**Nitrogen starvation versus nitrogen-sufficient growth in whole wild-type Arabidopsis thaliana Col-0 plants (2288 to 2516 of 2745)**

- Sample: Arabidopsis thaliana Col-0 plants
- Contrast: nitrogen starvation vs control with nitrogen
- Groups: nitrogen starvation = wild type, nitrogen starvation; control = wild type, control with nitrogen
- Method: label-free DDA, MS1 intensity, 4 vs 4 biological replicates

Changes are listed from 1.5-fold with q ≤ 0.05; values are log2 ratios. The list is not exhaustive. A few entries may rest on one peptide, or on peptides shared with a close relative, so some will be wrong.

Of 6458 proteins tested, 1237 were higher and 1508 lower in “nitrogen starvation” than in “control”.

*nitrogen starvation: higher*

| gene | protein name | log2 fold change | replicates agreeing | q |
| --- | --- | --- | --- | --- |
| At1g64710 | Alcohol dehydrogenase-like 4 | +0.6 | 4/4 | 0.002 |
| GRF4 | 14-3-3-like protein GF14 phi | +0.6 | 4/4 | 0.0003 |
| EXLA1 | Expansin-like A1 | +0.6 | 4/4 | 0.004 |
| ANN1 | Annexin D1 | +0.6 | 4/4 | 0.0002 |
| At5g56260 | Putative 4-hydroxy-4-methyl-2-oxoglutarate aldolase 3 | +0.6 | 4/4 | 0.0002 |
| XI-K | Myosin-17 | +0.6 | 4/4 | 0.009 |
| At3g63000 | NPL4-like protein 1 | +0.6 | 4/4 | 0.0004 |
| ENO1 | Enolase 1, chloroplastic | +0.6 | 4/4 | 0.0003 |
| BIG5 | Brefeldin A-inhibited guanine nucleotide-exchange protein 5 | +0.6 | 4/4 | 4e-05 |
| ICP55 | Intermediate cleaving peptidase 55, mitochondrial | +0.6 | 4/4 | 0.0009 |
| AAE1 | Butanoate--CoA ligase AAE1 | +0.6 | 4/4 | 0.04 |
| FBA3 | Fructose-bisphosphate aldolase 3, chloroplastic | +0.6 | 4/4 | 1e-05 |
| PAP2 | Probable plastid-lipid-associated protein 2, chloroplastic | +0.6 | 4/4 | 0.0006 |
| At3g60450 | Phosphoglycerate mutase family protein | +0.6 | 4/4 | 0.0001 |
| PDIL5-1 | Protein disulfide-isomerase 5-1 | +0.6 | 4/4 | 0.01 |
| ATR2 | NADPH--cytochrome P450 reductase 2 | +0.6 | 4/4 | 0.03 |
| IDH5 | Isocitrate dehydrogenase [NAD] catalytic subunit 5, mitochondrial | +0.6 | 4/4 | 7e-05 |
| BAM9 | Inactive beta-amylase 9 | +0.6 | 4/4 | 0.02 |
| At3g52390 | At3g52390 | +0.6 | 4/4 | 0.0002 |
| FBA4 | Fructose-bisphosphate aldolase 4, cytosolic | +0.6 | 4/4 | 0.0003 |
| SYP131 | Putative syntaxin-131 | +0.6 | 4/4 | 0.03 |
| NFD3 | Small ribosomal subunit protein uS11m | +0.6 | 4/4 | 0.005 |
| PGM | Phosphoglycerate mutase-like protein | +0.6 | 4/4 | 0.007 |
| IDH6 | Isocitrate dehydrogenase [NAD] catalytic subunit 6, mitochondrial | +0.6 | 4/4 | 9e-05 |
| AIG2LC | AIG2-like protein C | +0.6 | 4/4 | 0.01 |
| CDC48E | Cell division control protein 48 homolog E | +0.6 | 4/4 | 0.002 |
| At5g14790 | TOG domain-containing protein | +0.6 | 4/4 | 0.001 |
| TFCB | Tubulin-folding cofactor B | +0.6 | 4/4 | 0.02 |
| At4g36195 | Prolyl carboxypeptidase like protein | +0.6 | 4/4 | 9e-05 |
| At1g79990 | Coatomer subunit beta'-1 | +0.6 | 4/4 | 0.0001 |
| SAE2 | SUMO-activating enzyme subunit 2 | +0.6 | 4/4 | 0.0009 |
| HEL | Hevein-like preproprotein | +0.6 | 4/4 | 2e-05 |
| ENODL17 | Early nodulin-like protein 17 | +0.6 | 4/4 | 0.0006 |
| AKR4C11 | Aldo-keto reductase family 4 member C11 | +0.6 | 4/4 | 0.01 |
| At2g33590 | CCR(Cinnamoyl coA:NADP oxidoreductase)-like 1 | +0.6 | 4/4 | 0.0002 |
| HPR3 | Glyoxylate/hydroxypyruvate reductase HPR3 | +0.6 | 4/4 | 0.03 |
| MLP329 | MLP-like protein 329 | +0.6 | 4/4 | 0.0005 |
| AT5G44020.1 |  | +0.6 | 4/4 | 0.03 |
| GRXC4 | Glutaredoxin-C4 | +0.6 | 4/4 | 0.0002 |
| At3g07570 | Cytochrome b561 and DOMON domain-containing protein At3g07570 | +0.6 | 4/4 | 0.008 |
| AT4G16330.2 |  | +0.6 | 4/4 | 0.009 |
| PKP3 | Plastidial pyruvate kinase 3, chloroplastic | +0.6 | 4/4 | 0.008 |
| CYP18-1 | Peptidyl-prolyl cis-trans isomerase CYP18-1 | +0.6 | 4/4 | 0.005 |
| RBSK | Ribokinase | +0.6 | 4/4 | 0.0004 |
| PP2A4 | Serine/threonine-protein phosphatase PP2A-4 catalytic subunit | +0.6 | 4/4 | 5e-05 |
| NUDT7 | Nudix hydrolase 7 | +0.6 | 4/4 | 0.003 |
| ENODL8 | Early nodulin-like protein 8 | +0.6 | 4/4 | 0.02 |
| FMOGS-OX1 | Flavin-containing monooxygenase FMO GS-OX1 | +0.6 | 4/4 | 0.006 |
| At2g20420 | Succinate--CoA ligase [ADP-forming] subunit beta, mitochondrial | +0.6 | 4/4 | 5e-05 |
| MNS3 | Mannosyl-oligosaccharide 1,2-alpha-mannosidase MNS3 | +0.6 | 4/4 | 0.04 |
| CHI3 | Probable chalcone--flavanone isomerase 3 | +0.6 | 4/4 | 0.02 |
| AT1G65540.3 | leucine zipper-EF-hand-containing transmembrane protein 2 | +0.6 | 4/4 | 6e-05 |
| NAD-ME1 | NAD-dependent malic enzyme 1, mitochondrial | +0.6 | 4/4 | 0.0001 |
| RANBP1B | Ran-binding protein 1 homolog b | +0.6 | 4/4 | 0.001 |
| NTR2 | Thioredoxin reductase 2 | +0.6 | 4/4 | 0.0005 |
| AT3G23570.2 |  | +0.6 | 4/4 | 0.0004 |
| ASK4 | SKP1-like protein 4 | +0.6 | 4/4 | 0.02 |
| CDC48A | Cell division control protein 48 homolog A | +0.6 | 4/4 | 2e-05 |
| ECH | Golgi apparatus membrane protein-like protein ECHIDNA | +0.6 | 4/4 | 0.006 |
| VLN2 | Villin-2 | +0.6 | 4/4 | 7e-05 |
| DRT101 | Phosphoacetylglucosamine mutase | +0.6 | 4/4 | 0.002 |
| EXO84B | Exocyst complex component EXO84B | +0.6 | 4/4 | 0.009 |
| At1g06650 | 1-aminocyclopropane-1-carboxylate oxidase homolog 3 | +0.6 | 4/4 | 0.0007 |
| At5g03905 | Iron-sulfur assembly protein IscA-like 2, mitochondrial | +0.6 | 4/4 | 0.02 |
| PP2AA2 | Serine/threonine-protein phosphatase 2A 65 kDa regulatory subunit A beta isoform | +0.6 | 4/4 | 6e-05 |
| At1g21660 | AT1G21660 protein | +0.6 | 4/4 | 0.01 |
| FUM1 | Fumarate hydratase 1, mitochondrial | +0.6 | 4/4 | 2e-05 |
| AXS1 | UDP-D-apiose/UDP-D-xylose synthase 1 | +0.6 | 4/4 | 3e-05 |
| CML13 | Probable calcium-binding protein CML13 | +0.6 | 4/4 | 0.0007 |
| At5g58090 | Glucan endo-1,3-beta-glucosidase 6 | +0.6 | 4/4 | 0.004 |
| BSL3 | Serine/threonine-protein phosphatase BSL3 | +0.6 | 4/4 | 0.0002 |
| At3g48470 | EMBRYO DEFECTIVE 2423 | +0.6 | 4/4 | 0.002 |
| CML14 | Probable calcium-binding protein CML14 | +0.6 | 4/4 | 0.002 |
| POP2 | Gamma-aminobutyrate transaminase POP2, mitochondrial | +0.6 | 4/4 | 2e-05 |
| PTP1 | Protein-tyrosine-phosphatase PTP1 | +0.6 | 4/4 | 6e-05 |
| NADP-ME2 | NADP-dependent malic enzyme 2 | +0.6 | 4/4 | 0.0001 |
| At3g15410 | Leucine-rich repeat (LRR) family protein | +0.6 | 4/4 | 0.02 |
| At4g10050 | protein phosphatase methylesterase | +0.6 | 4/4 | 0.004 |
| VAMP713 | Vesicle-associated membrane protein 713 | +0.6 | 4/4 | 0.006 |
| RBG4 | Glycine-rich RNA-binding protein 4, mitochondrial | +0.6 | 4/4 | 0.004 |
| At3g53180 | nodulin/glutamine synthase-like protein | +0.6 | 4/4 | 5e-05 |
| At1g02335 | Germin-like protein subfamily 2 member 2 | +0.6 | 4/4 | 0.01 |
| HAC1 | Protein HIGH ARSENIC CONTENT 1, mitochondrial | +0.6 | 4/4 | 0.006 |
| At5g64400 | (thale cress) hypothetical protein | +0.6 | 4/4 | 0.01 |
| HSP70-16 | Heat shock 70 kDa protein 16 | +0.6 | 4/4 | 7e-05 |
| HIR2 | Hypersensitive-induced response protein 2 | +0.6 | 4/4 | 0.005 |
| SPMS | Spermine synthase | +0.6 | 4/4 | 0.0002 |
| IMPA4 | Importin subunit alpha-4 | +0.6 | 4/4 | 0.0006 |
| UGLYAH | (S)-ureidoglycine aminohydrolase | +0.6 | 4/4 | 0.005 |
| PRA1B4 | PRA1 family protein B4 | +0.6 | 4/4 | 0.005 |
| ASN3 | Asparagine synthetase [glutamine-hydrolyzing] 3 | +0.6 | 4/4 | 0.001 |
| TAT | Tyrosine aminotransferase | +0.6 | 4/4 | 0.0001 |
| At5g27450 | Mevalonate kinase | +0.6 | 4/4 | 0.0006 |
| At1g07080 | At1g07080/F10K1_15 | +0.6 | 4/4 | 0.0001 |
| DPE2 | 4-alpha-glucanotransferase DPE2 | +0.6 | 4/4 | 0.0005 |
| SDH7A | Succinate dehydrogenase subunit 7A, mitochondrial | +0.6 | 4/4 | 0.02 |

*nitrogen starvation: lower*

| symbol | protein | log2 fold change | replicates agreeing | q |
| --- | --- | --- | --- | --- |
| At3g51010 | (thale cress) hypothetical protein | -0.9 | 4/4 | 0.001 |
| PLAT2 | PLAT domain-containing protein 2 | -0.9 | 4/4 | 9e-05 |
| TL29 | Thylakoid lumenal 29 kDa protein, chloroplastic | -0.9 | 4/4 | 6e-05 |
| QQT2 | GPN-loop GTPase QQT2 | -0.9 | 4/4 | 6e-05 |
| AAE5 | Probable acyl-activating enzyme 5, peroxisomal | -0.9 | 4/4 | 0.0003 |
| At5g12940 | Leucine-rich repeat-containing N-terminal plant-type domain-containing protein | -0.9 | 4/4 | 0.001 |
| At2g28720 | Histone H2B.3 | -0.9 | 4/4 | 0.0005 |
| GPX2 | Probable glutathione peroxidase 2 | -0.9 | 4/4 | 0.0005 |
| UGE1 | Bifunctional UDP-glucose 4-epimerase and UDP-xylose 4-epimerase 1 | -0.9 | 4/4 | 7e-05 |
| GSTL2 | Glutathione S-transferase L2, chloroplastic | -0.9 | 4/4 | 6e-05 |
| GRXS14 | Monothiol glutaredoxin-S14, chloroplastic | -0.9 | 4/4 | 0.002 |
| At3g17770 | At3g17770 | -0.9 | 4/4 | 0.0002 |
| ASK10 | SKP1-like protein 10 | -0.9 | 4/4 | 0.03 |
| HP30-2 | Chloroplastic import inner membrane translocase subunit HP30-2 | -0.9 | 4/4 | 0.008 |
| THO1 | THO complex subunit 1 | -0.9 | 4/4 | 0.02 |
| RPP0A | Large ribosomal subunit protein uL10z | -0.9 | 4/4 | 0.004 |
| GRXS16 | Bifunctional monothiol glutaredoxin-S16, chloroplastic | -0.9 | 4/4 | 6e-05 |
| RPS15AD | Small ribosomal subunit protein uS8x | -0.9 | 4/4 | 8e-05 |
| At5g35170 | Adenylate kinase 5, chloroplastic | -0.9 | 4/4 | 0.003 |
| PAP10 | Purple acid phosphatase 10 | -0.9 | 4/4 | 0.0003 |
| At3g16230 | AT3G16230 protein | -0.9 | 4/4 | 0.0009 |
| At5g14170 | SWI/SNF complex component SNF12 homolog | -0.9 | 4/4 | 0.004 |
| HAG3 | Elongator complex protein 3 | -0.9 | 4/4 | 0.007 |
| ACC2 | Acetyl-CoA carboxylase 2 | -0.9 | 4/4 | 0.01 |
| At3g12130 | Zinc finger CCCH domain-containing protein 36 | -0.9 | 4/4 | 0.003 |
| At3g52155 | Uncharacterized protein At3g52155, chloroplastic | -0.9 | 4/4 | 0.02 |
| RPS1 | Small ribosomal subunit protein bS1c | -0.9 | 4/4 | 0.0002 |
| DEGP2 | Protease Do-like 2, chloroplastic | -0.9 | 4/4 | 1e-05 |
| At5g24690 | Uncharacterized protein At5g24690 | -0.9 | 4/4 | 0.0005 |
| PSBO1 | Oxygen-evolving enhancer protein 1-1, chloroplastic | -0.9 | 4/4 | 0.0002 |
| TIM8 | Mitochondrial import inner membrane translocase subunit TIM8 | -0.9 | 4/4 | 0.0007 |
| KIN2 | Stress-induced protein KIN2 | -0.9 | 4/4 | 0.001 |
| SDR | Tropinone reductase homolog At2g29360 | -0.9 | 4/4 | 0.002 |
| MORF8 | Multiple organellar RNA editing factor 8, chloroplastic/mitochondrial | -0.9 | 4/4 | 2e-05 |
| KIN14A | Kinesin-like protein KIN-14A | -0.9 | 4/4 | 0.01 |
| CFIS2 | Pre-mRNA cleavage factor Im 25 kDa subunit 2 | -0.9 | 4/4 | 0.03 |
| CBSX1 | CBS domain-containing protein CBSX1, chloroplastic | -0.9 | 4/4 | 0.0004 |
| STR9 | Rhodanese-like domain-containing protein 9, chloroplastic | -0.9 | 4/4 | 0.0002 |
| CBBY | CBBY-like protein | -0.9 | 4/4 | 0.0003 |
| At5g57170 | MIF/D-DT-like 1 | -0.9 | 4/4 | 0.0002 |
| At1g68680 | At1g68680 | -0.9 | 4/4 | 0.003 |
| ERDJ2B | DnaJ protein ERDJ2B | -0.9 | 4/4 | 0.01 |
| TIM10 | Mitochondrial import inner membrane translocase subunit TIM10 | -0.9 | 4/4 | 0.0008 |
| AP17 | AP-2 complex subunit sigma | -0.9 | 4/4 | 0.0003 |
| CYFBP | Fructose-1,6-bisphosphatase, cytosolic | -0.9 | 4/4 | 2e-05 |
| RPL18AC | Large ribosomal subunit protein eL20x | -0.9 | 4/4 | 0.0001 |
| At5g11580 | Regulator of chromosome condensation (RCC1) family protein | -0.9 | 4/4 | 0.002 |
| PSAF | Photosystem I reaction center subunit III, chloroplastic | -0.9 | 4/4 | 0.0006 |
| SQD1 | UDP-sulfoquinovose synthase, chloroplastic | -0.9 | 4/4 | 0.0003 |
| HSP70-7 | Heat shock 70 kDa protein 7, chloroplastic | -0.9 | 4/4 | 0.0004 |
| CPX1 | Coproporphyrinogen-III oxidase 1, chloroplastic | -0.9 | 4/4 | 0.0003 |
| PER39 | Peroxidase 39 | -0.9 | 4/4 | 0.0004 |
| At4g01883 | Coenzyme Q-binding protein COQ10 START domain-containing protein | -0.9 | 4/4 | 0.03 |
| NSN1 | Guanine nucleotide-binding protein-like NSN1 | -0.9 | 4/4 | 7e-05 |
| AT1G51400.1 |  | -0.9 | 4/4 | 0.01 |
| At4g14342 | Uncharacterized protein At4g14342 | -0.9 | 4/4 | 0.0002 |
| At2g21530 | At2g21530 | -0.9 | 4/4 | 0.002 |
| CXE4 | Probable carboxylesterase 4, mitochondrial | -0.9 | 4/4 | 0.005 |
| At4g37550 | Acetamidase/Formamidase family protein | -0.9 | 4/4 | 0.008 |
| ADG2 | Glucose-1-phosphate adenylyltransferase large subunit 1, chloroplastic | -0.9 | 4/4 | 9e-05 |
| AT3G52230.1 |  | -0.9 | 4/4 | 0.007 |
| FTRA2 | Ferredoxin-thioredoxin reductase subunit A2, chloroplastic | -0.9 | 4/4 | 0.0006 |
| AT5G64150.1 |  | -0.9 | 4/4 | 0.03 |
| VPS33 | Vacuolar protein-sorting-associated protein 33 homolog | -0.9 | 4/4 | 0.02 |
| GWD3 | Phosphoglucan, water dikinase, chloroplastic | -0.9 | 4/4 | 3e-05 |
| At5g39410 | Probable mitochondrial saccharopine dehydrogenase-like oxidoreductase At5g39410 | -0.9 | 4/4 | 3e-05 |
| OVA2 | Isoleucine--tRNA ligase, chloroplastic/mitochondrial | -0.9 | 4/4 | 0.0002 |
| ELP1 | Elongator complex protein 1 | -0.9 | 4/4 | 0.005 |
| GLYK | D-glycerate 3-kinase, chloroplastic | -0.9 | 4/4 | 0.0007 |
| SECA1 | Protein translocase subunit SECA1, chloroplastic | -0.9 | 4/4 | 0.0002 |
| CDC5 | Cell division cycle 5-like protein | -0.9 | 4/4 | 0.0001 |
| CID6 | Polyadenylate-binding protein-interacting protein 6 | -0.9 | 4/4 | 0.003 |
| C/VIF2 | Cell wall / vacuolar inhibitor of fructosidase 2 | -0.9 | 4/4 | 0.03 |
| SFH6 | Phosphatidylinositol/phosphatidylcholine transfer protein SFH6 | -0.8 | 4/4 | 0.03 |
| LPR2 | Multicopper oxidase LPR2 | -0.8 | 4/4 | 0.0006 |
| At3g22421 | Putative F-box protein At3g22421 | -0.8 | 4/4 | 0.05 |
| NRPA2 | DNA-directed RNA polymerase I subunit 2 | -0.8 | 4/4 | 0.0001 |
| At2g36145 | Expressed protein | -0.8 | 4/4 | 0.0009 |
| FLU | Protein FLUORESCENT IN BLUE LIGHT, chloroplastic | -0.8 | 4/4 | 0.005 |
| GGAT2 | Glutamate--glyoxylate aminotransferase 2 | -0.8 | 4/4 | 0.001 |
| At4g20440 | small nuclear ribonucleoprotein associated protein B | -0.8 | 4/4 | 5e-05 |
| ABCF1 | ABC transporter F family member 1 | -0.8 | 4/4 | 0.0002 |
| BASS2 | Sodium/pyruvate cotransporter BASS2, chloroplastic | -0.8 | 4/4 | 0.01 |
| ZDS1 | Zeta-carotene desaturase, chloroplastic/chromoplastic | -0.8 | 4/4 | 0.0005 |
| NOB1 | RNA-binding NOB1-like protein | -0.8 | 4/4 | 0.001 |
| At5g28840 | GDP-mannose 3,5-epimerase | -0.8 | 4/4 | 2e-05 |
| QUA3 | Probable pectin methyltransferase QUA3 | -0.8 | 4/4 | 0.02 |
| STR8 | Rhodanese-like domain-containing protein 8, chloroplastic | -0.8 | 4/4 | 0.02 |
| PLAT1 | PLAT domain-containing protein 1 | -0.8 | 4/4 | 4e-05 |
| At1g48460 | Uncharacterized protein | -0.8 | 4/4 | 0.02 |
| At5g38940 | Germin-like protein subfamily 1 member 11 | -0.8 | 4/4 | 0.009 |
| At1g30730 | Berberine bridge enzyme-like 11 | -0.8 | 4/4 | 0.0002 |
| At3g26560 | Probable pre-mRNA-splicing factor ATP-dependent RNA helicase DEAH5 | -0.8 | 4/4 | 0.0004 |
| RPS13 | Small ribosomal subunit protein uS13c | -0.8 | 4/4 | 9e-05 |
| RPL23AA | Large ribosomal subunit protein uL23z | -0.8 | 4/4 | 0.005 |
| GATB | Glutamyl-tRNA(Gln) amidotransferase subunit B, chloroplastic/mitochondrial | -0.8 | 4/4 | 0.0006 |
| NIA2 | Nitrate reductase [NADH] 2 | -0.8 | 4/4 | 0.0001 |
| ASP3 | Aspartate aminotransferase 3, chloroplastic | -0.8 | 4/4 | 0.0001 |
| CTU2 | Cytoplasmic tRNA 2-thiolation protein 2 | -0.8 | 4/4 | 0.008 |
| At1g09150 | (thale cress) hypothetical protein | -0.8 | 4/4 | 9e-05 |
| At1g52740 | Probable histone H2A variant 3 | -0.8 | 4/4 | 0.03 |
| At3g07660 | Flocculation protein (DUF1296) | -0.8 | 4/4 | 0.001 |
| TL20.3 | Thylakoid lumenal protein TL20.3, chloroplastic | -0.8 | 4/4 | 0.03 |
| ECI2 | Enoyl-CoA delta isomerase 2, peroxisomal | -0.8 | 4/4 | 8e-05 |
| At1g43860 | At1g43860 | -0.8 | 4/4 | 0.003 |
| AT5G08580.2 |  | -0.8 | 4/4 | 0.007 |
| CLPC2 | Chaperone protein ClpC2, chloroplastic | -0.8 | 4/4 | 0.0001 |
| At1g80030 | DNA J protein A7 | -0.8 | 4/4 | 0.009 |
| EMB1796 | Pentatricopeptide repeat-containing protein At3g49240, mitochondrial | -0.8 | 4/4 | 0.0005 |
| At5g16810 | Protein kinase domain-containing protein | -0.8 | 4/4 | 0.009 |
| At2g16630 | FUSED OUTER CUTICULAR LEDGE1 | -0.8 | 4/4 | 0.01 |
| CPN20 | 20 kDa chaperonin, chloroplastic | -0.8 | 4/4 | 0.0002 |
| JMJ30 | Lysine-specific demethylase JMJ30 | -0.8 | 4/4 | 0.0007 |
| CDC25 | Dual specificity phosphatase Cdc25 | -0.8 | 4/4 | 0.006 |
| LACS9 | Long chain acyl-CoA synthetase 9, chloroplastic | -0.8 | 4/4 | 0.001 |
| UBP24 | Ubiquitin carboxyl-terminal hydrolase 24 | -0.8 | 4/4 | 0.03 |
| DEK3 | DEK domain-containing chromatin-associated protein 3 | -0.8 | 4/4 | 2e-05 |
| At5g61970 | Signal recognition particle subunit SRP68 | -0.8 | 4/4 | 0.0001 |
| GAPB | Glyceraldehyde-3-phosphate dehydrogenase GAPB, chloroplastic | -0.8 | 4/4 | 0.0001 |
| VIP2 | Protein PAF1 homolog | -0.8 | 4/4 | 0.03 |
| At3g27230 | At3g27230 | -0.8 | 3/3 | 0.05 |
| PSBQ1 | Oxygen-evolving enhancer protein 3-1, chloroplastic | -0.8 | 4/4 | 0.001 |
| At4g28410 | Root System Architecture 1 | -0.8 | 4/4 | 0.005 |
| BCA1 | Beta carbonic anhydrase 1, chloroplastic | -0.8 | 4/4 | 0.002 |
| DRP2B | Dynamin-2B | -0.8 | 4/4 | 0.003 |
| RFC2 | Replication factor C subunit 2 | -0.8 | 4/4 | 0.002 |
| OEP64 | Outer envelope protein 64, chloroplastic | -0.8 | 4/4 | 0.003 |
| PSAN | Photosystem I reaction center subunit N, chloroplastic | -0.8 | 4/4 | 0.004 |
| At1g14310 | F14L17.7 protein | -0.8 | 4/4 | 0.006 |
| ERD15 | Protein EARLY RESPONSIVE TO DEHYDRATION 15 | -0.8 | 4/4 | 0.001 |
| U2AF35A | Splicing factor U2af small subunit A | -0.8 | 4/4 | 0.001 |
| DHS1 | Phospho-2-dehydro-3-deoxyheptonate aldolase 1, chloroplastic | -0.8 | 4/4 | 0.0004 |
| TIC214 | Protein TIC 214 | -0.8 | 4/4 | 0.01 |